# MORC family CW-type zinc finger 3 (MORC3), Chlorocebus sabaeus

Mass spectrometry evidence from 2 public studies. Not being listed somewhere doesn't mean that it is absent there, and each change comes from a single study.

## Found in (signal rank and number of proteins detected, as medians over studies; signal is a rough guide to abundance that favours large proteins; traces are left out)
  COS-7 cells | rank 3700 of 7900 (1 study)
  Vero E6 cells (Chlorocebus sabaeus with Severe acute respiratory syndrome coronavirus 2) | rank 3500 of 6100 (1 study)
  Vero E6 cells | rank 3600 of 6100 (1 study)